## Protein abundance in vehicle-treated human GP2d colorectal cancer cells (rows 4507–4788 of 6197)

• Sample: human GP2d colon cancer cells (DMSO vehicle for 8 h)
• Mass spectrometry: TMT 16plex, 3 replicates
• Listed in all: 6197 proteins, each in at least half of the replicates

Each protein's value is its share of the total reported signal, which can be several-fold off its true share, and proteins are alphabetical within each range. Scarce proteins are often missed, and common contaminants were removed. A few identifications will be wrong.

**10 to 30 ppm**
Gene,Protein name
ACP6,Lysophosphatidic acid phosphatase type 6
ACTR5,Actin-related protein 5
ADGRG1,Adhesion G-protein coupled receptor G1
AFG1L,AFG1-like ATPase
AKAP11,A-kinase anchor protein 11
ANKRD52,Serine/threonine-protein phosphatase 6 regulatory ankyrin repeat subunit C
APOBEC3B,DNA dC->dU-editing enzyme APOBEC-3B
APOL2,Apolipoprotein L2
ARHGAP11A/ARHGAP11B,Rho GTPase-activating protein 11A
ARMCX3,Armadillo repeat-containing X-linked protein 3
ATG4C,Cysteine protease ATG4C
ATP6V1F,V-type proton ATPase subunit F
AUH,"Methylglutaconyl-CoA hydratase, mitochondrial"
AUTS2,Autism susceptibility gene 2 protein
B3GLCT,"Beta-1,3-glucosyltransferase"
BCL10,B-cell lymphoma/leukemia 10
BCR,Breakpoint cluster region protein
BECN1,Beclin-1
BLOC1S2,Biogenesis of lysosome-related organelles complex 1 subunit 2
BMP2K,BMP-2-inducible protein kinase
BORCS5,BLOC-1-related complex subunit 5
BORCS7,BLOC-1-related complex subunit 7
BRCC3,Lys-63-specific deubiquitinase BRCC36
C19orf25,UPF0449 protein C19orf25
C2CD5,C2 domain-containing protein 5
CACUL1,CDK2-associated and cullin domain-containing protein 1
CAMKK1,Calcium/calmodulin-dependent protein kinase kinase 1
CAPN5,Calpain-5
CARD19,Caspase recruitment domain-containing protein 19
CASP4,Caspase-4
CBL,E3 ubiquitin-protein ligase CBL
CCPG1,Cell cycle progression protein 1
CDK2AP1/CDK2AP2,Cyclin-dependent kinase 2-associated protein 1
CDK8/CDK19,Cyclin-dependent kinase 8
CENPB,Major centromere autoantigen B
CEP350,Centrosome-associated protein 350
CEP41,Centrosomal protein of 41 kDa
CERS6,Ceramide synthase 6
CGREF1,Cell growth regulator with EF hand domain protein 1
CHMP4C,Charged multivesicular body protein 4c
CIB1,Calcium and integrin-binding protein 1
COMMD10,COMM domain-containing protein 10
COQ5,"2-methoxy-6-polyprenyl-1,4-benzoquinol methylase, mitochondrial"
COQ7,"NADPH-dependent 3-demethoxyubiquinone 3-hydroxylase, mitochondrial"
COX7C,"Cytochrome c oxidase subunit 7C, mitochondrial"
CPTP,Ceramide-1-phosphate transfer protein
CSTF2T,Cleavage stimulation factor subunit 2 tau variant
CTU1,Cytoplasmic tRNA 2-thiolation protein 1
CXXC1,CXXC-type zinc finger protein 1
CYBC1,Cytochrome b-245 chaperone 1
CYP20A1,Cytochrome P450 20A1
DAAM1,Disheveled-associated activator of morphogenesis 1
DCAKD,Dephospho-CoA kinase domain-containing protein
DERL1,Derlin-1
DNAAF2,Protein kintoun
DOHH,Deoxyhypusine hydroxylase
DOP1B,Protein DOP1B
DUSP11,RNA/RNP complex-1-interacting phosphatase
EI24,Etoposide-induced protein 2.4 homolog
EIF1B,Eukaryotic translation initiation factor 1b
EIF5A2,Eukaryotic translation initiation factor 5A-2
ELL,RNA polymerase II elongation factor ELL
ELMOD2,ELMO domain-containing protein 2
EPG5,Ectopic P granules protein 5 homolog
ERLEC1,Endoplasmic reticulum lectin 1
FAM98C,Protein FAM98C
FBLIM1,Filamin-binding LIM protein 1
FBXW11,F-box/WD repeat-containing protein 11
FNTB,Protein farnesyltransferase subunit beta
FOXRED2,FAD-dependent oxidoreductase domain-containing protein 2
FRK,Tyrosine-protein kinase FRK
FUT8,"Alpha-(1,6)-fucosyltransferase"
GALNT12,Polypeptide N-acetylgalactosaminyltransferase 12
GATAD1,GATA zinc finger domain-containing protein 1
GFER,FAD-linked sulfhydryl oxidase ALR
GHDC,GH3 domain-containing protein
GINS2,DNA replication complex GINS protein PSF2
GLE1,mRNA export factor GLE1
GLRX5,"Glutaredoxin-related protein 5, mitochondrial"
GORAB,RAB6-interacting golgin
GPCPD1,Glycerophosphocholine phosphodiesterase GPCPD1
GPR108,Protein GPR108
GPT2,Alanine aminotransferase 2
GPX1,Glutathione peroxidase 1
GRAMD1C,Protein Aster-C
GXYLT1,Glucoside xylosyltransferase 1
HABP4,Intracellular hyaluronan-binding protein 4
HGH1,Protein HGH1 homolog
IBTK,Inhibitor of Bruton tyrosine kinase
IFT56,Intraflagellar transport protein 56
INPP5A,Inositol polyphosphate-5-phosphatase A
INPP5B,"Type II inositol 1,4,5-trisphosphate 5-phosphatase"
IQCB1,IQ calmodulin-binding motif-containing protein 1
IRS2,Insulin receptor substrate 2
ISG15,Ubiquitin-like protein ISG15
ITGB5,Integrin beta-5
ITSN1,Intersectin-1
KANK2,KN motif and ankyrin repeat domain-containing protein 2
KANSL2,KAT8 regulatory NSL complex subunit 2
KCTD10,BTB/POZ domain-containing adapter for CUL3-mediated RhoA degradation protein 3
KIAA0319L,Dyslexia-associated protein KIAA0319-like protein
KIAA1671,Uncharacterized protein KIAA1671
KIF3A,Kinesin-like protein KIF3A
KTI12,Protein KTI12 homolog
LANCL1,Glutathione S-transferase LANCL1
LARP1B,La-related protein 1B
LCLAT1,Lysocardiolipin acyltransferase 1
LCN15,Lipocalin-15
LCOR,Ligand-dependent corepressor
LDB1/LDB2,LIM domain-binding protein 1
LIN9,Protein lin-9 homolog
LRIF1,Ligand-dependent nuclear receptor-interacting factor 1
LRSAM1,E3 ubiquitin-protein ligase LRSAM1
LYRM7,Complex III assembly factor LYRM7
MACC1,Metastasis-associated in colon cancer protein 1
MADD,MAP kinase-activating death domain protein
MALSU1,Mitochondrial assembly of ribosomal large subunit protein 1
MAP7D1,MAP7 domain-containing protein 1
MAPKAPK2,MAP kinase-activated protein kinase 2
MAPKAPK5,MAP kinase-activated protein kinase 5
MARK3/MARK1,MAP/microtubule affinity-regulating kinase 3
MARVELD2,MARVEL domain-containing protein 2
MAX,Protein max
MCRIP1,Mapk-regulated corepressor-interacting protein 1
MED10,Mediator of RNA polymerase II transcription subunit 10
MED30,Mediator of RNA polymerase II transcription subunit 30
MED6,Mediator of RNA polymerase II transcription subunit 6
MELK,Maternal embryonic leucine zipper kinase
METTL1,tRNA (guanine-N(7)-)-methyltransferase
MGAT1,"Alpha-1,3-mannosyl-glycoprotein 2-beta-N-acetylglucosaminyltransferase"
MGAT2,"Alpha-1,6-mannosyl-glycoprotein 2-beta-N-acetylglucosaminyltransferase"
MITD1,MIT domain-containing protein 1
MKNK1,MAP kinase-interacting serine/threonine-protein kinase 1
MORC3,MORC family CW-type zinc finger protein 3
MRM2,"rRNA methyltransferase 2, mitochondrial"
MRPL27,Large ribosomal subunit protein bL27m
MRPL43,Large ribosomal subunit protein mL43
MRPS21,Small ribosomal subunit protein bS21m
MSL1,Male-specific lethal 1 homolog
MSRA,Mitochondrial peptide methionine sulfoxide reductase
MSTO1,Protein misato homolog 1
MTFP1,Mitochondrial fission process protein 1
MTMR2,"Phosphatidylinositol-3,5-bisphosphate 3-phosphatase MTMR2"
MYO19,Unconventional myosin-XIX
MYO1A,Unconventional myosin-Ia
NAAA,N-acylethanolamine-hydrolyzing acid amidase
NADSYN1,Glutamine-dependent NAD(+) synthetase
NAGA,Alpha-N-acetylgalactosaminidase
NAPRT,Nicotinate phosphoribosyltransferase
NCOR2,Nuclear receptor corepressor 2
NEBL,Nebulette
NECTIN1,Nectin-1
NEURL4,Neuralized-like protein 4
NFAT5,Nuclear factor of activated T-cells 5
NFIX,Nuclear factor 1 X-type
NFKB2,Nuclear factor NF-kappa-B p100 subunit
NFKBIB,NF-kappa-B inhibitor beta
NFYA,Nuclear transcription factor Y subunit alpha
NHEJ1,Non-homologous end-joining factor 1
NOL12,Nucleolar protein 12
NRDE2,Nuclear exosome regulator NRDE2
NSD3,Histone-lysine N-methyltransferase NSD3
NSMCE1,Non-structural maintenance of chromosomes element 1 homolog
NUB1,NEDD8 ultimate buster 1
NUDT1,Oxidized purine nucleoside triphosphate hydrolase
NUDT3,Diphosphoinositol polyphosphate phosphohydrolase 1
NUF2,Kinetochore protein Nuf2
NXT1,NTF2-related export protein 1
OGFOD2,2-oxoglutarate and iron-dependent oxygenase domain-containing protein 2
ORC5,Origin recognition complex subunit 5
PAFAH2,"Platelet-activating factor acetylhydrolase 2, cytoplasmic"
PHAX,Phosphorylated adapter RNA export protein
PIGG,"GPI ethanolamine phosphate transferase 2, catalytic subunit"
PIGS,GPI-anchor transamidase component PIGS
PIK3R2,Phosphatidylinositol 3-kinase regulatory subunit beta
PIP4K2A,Phosphatidylinositol 5-phosphate 4-kinase type-2 alpha
PLBD1,Phospholipase B-like 1
PLCD3,"1-phosphatidylinositol 4,5-bisphosphate phosphodiesterase delta-3"
PLEKHF2,Pleckstrin homology domain-containing family F member 2
PLSCR1,Phospholipid scramblase 1
PMF1,Polyamine-modulated factor 1
PNKP,Bifunctional polynucleotide phosphatase/kinase
POGK,Pogo transposable element with KRAB domain
POLR2J3/POLR2J2/POLR2J,DNA-directed RNA polymerase II subunit RPB11-b2
POMGNT1,"Protein O-linked-mannose beta-1,2-N-acetylglucosaminyltransferase 1"
PPFIBP1,Liprin-beta-1
PPHLN1,Periphilin-1
PPP1CB,Serine/threonine-protein phosphatase PP1-beta catalytic subunit
PRMT7,Protein arginine N-methyltransferase 7
PROCR,Endothelial protein C receptor
PROS1,Vitamin K-dependent protein S
PRR12,Proline-rich protein 12
PSMG4,Proteasome assembly chaperone 4
RAB12,Ras-related protein Rab-12
RAB5IF,GEL complex subunit OPTI
RABGEF1,Rab5 GDP/GTP exchange factor
RAD17,Cell cycle checkpoint protein RAD17
RAD51,DNA repair protein RAD51 homolog 1
RANBP6,Ran-binding protein 6
RANBP9,Ran-binding protein 9
RBFOX2/RBFOX1,RNA binding protein fox-1 homolog 2
RBM23,Probable RNA-binding protein 23
RBM6,RNA-binding protein 6
RBX1,E3 ubiquitin-protein ligase RBX1
REEP6,Receptor expression-enhancing protein 6
RETREG2,Reticulophagy regulator 2
RHBDF2,Inactive rhomboid protein 2
RIPOR1,Rho family-interacting cell polarization regulator 1
RPAP1,RNA polymerase II-associated protein 1
RPL37,Large ribosomal subunit protein eL37
RPP38,Ribonuclease P protein subunit p38
RPS27L,Ribosomal protein eS27-like
RPUSD3,Mitochondrial mRNA pseudouridine synthase RPUSD3
RPUSD4,"Pseudouridylate synthase RPUSD4, mitochondrial"
RRAGA/RRAGB,Ras-related GTP-binding protein A
RREB1,Ras-responsive element-binding protein 1
RSL24D1,Probable ribosome biogenesis protein RLP24
SAMD1,Sterile alpha motif domain-containing protein 1
SEC24D,Protein transport protein Sec24D
SEPSECS,O-phosphoseryl-tRNA(Sec) selenium transferase
SH3D19,SH3 domain-containing protein 19
SINHCAF,SIN3-HDAC complex-associated factor
SKA2,Spindle and kinetochore-associated protein 2
SKIC3,Superkiller complex protein 3
SLC25A16,Solute carrier family 25 member 16
SLC25A17,Peroxisomal membrane protein PMP34
SLC25A22,Mitochondrial glutamate carrier 1
SLC25A36/SLC25A33,Solute carrier family 25 member 36
SLC30A1,Proton-coupled zinc antiporter SLC30A1
SLC35E1,Solute carrier family 35 member E1
SLC38A1,Sodium-coupled neutral amino acid symporter 1
SLC5A6,Sodium-dependent multivitamin transporter
SMC5,Structural maintenance of chromosomes protein 5
SMYD3,Histone-lysine N-methyltransferase SMYD3
SNIP1,Smad nuclear-interacting protein 1
SNX7,Sorting nexin-7
SPCS1,Signal peptidase complex subunit 1
SPECC1L,Cytospin-A
SPOUT1,28S rRNA (uridine-N(3))-methyltransferase
SRFBP1,Serum response factor-binding protein 1
STBD1,Starch-binding domain-containing protein 1
SUOX,"Sulfite oxidase, mitochondrial"
TAF1/TAF1L,Transcription initiation factor TFIID subunit 1
TAF7,Transcription initiation factor TFIID subunit 7
TDP1,Tyrosyl-DNA phosphodiesterase 1
TEAD1/TEAD4/TEAD3/…,Transcriptional enhancer factor TEF-1
TERF1,Telomeric repeat-binding factor 1
TIMMDC1,"Complex I assembly factor TIMMDC1, mitochondrial"
TLCD3A,TLC domain-containing protein 3A
TMEM126A,Transmembrane protein 126A
TMEM205,Transmembrane protein 205
TMEM39B,Transmembrane protein 39B
TOP3A,DNA topoisomerase 3-alpha
TP53BP2,Apoptosis-stimulating of p53 protein 2
TPD52L1,Tumor protein D53
TRAM2,Translocating chain-associated membrane protein 2
TRAPPC13,Trafficking protein particle complex subunit 13
TRIM32,E3 ubiquitin-protein ligase TRIM32
TRIOBP,TRIO and F-actin-binding protein
TRIP10,Cdc42-interacting protein 4
TRUB2,"Pseudouridylate synthase TRUB2, mitochondrial"
TUBGCP4,Gamma-tubulin complex component 4
TUBGCP5,Gamma-tubulin complex component 5
TYMP,Thymidine phosphorylase
TYW1/TYW1B,S-adenosyl-L-methionine-dependent tRNA 4-demethylwyosine synthase TYW1
UBAP1,Ubiquitin-associated protein 1
UNC119,Protein unc-119 homolog A
UQCC1,Ubiquinol-cytochrome c reductase complex assembly factor 1
UTP23,rRNA-processing protein UTP23 homolog
VKORC1L1,Vitamin K epoxide reductase complex subunit 1-like protein 1
VPS41,Vacuolar protein sorting-associated protein 41 homolog
VPS51,Vacuolar protein sorting-associated protein 51 homolog
VTI1B,Vesicle transport through interaction with t-SNAREs homolog 1B
WIZ,Protein Wiz
XIAP,E3 ubiquitin-protein ligase XIAP
XRCC4,DNA repair protein XRCC4
YIF1A,Protein YIF1A
ZC3HAV1L,Zinc finger CCCH-type antiviral protein 1-like
ZHX1,Zinc fingers and homeoboxes protein 1
ZNF644,Zinc finger protein 644
ZNF800,Zinc finger protein 800
ZNFX1,NFX1-type zinc finger-containing protein 1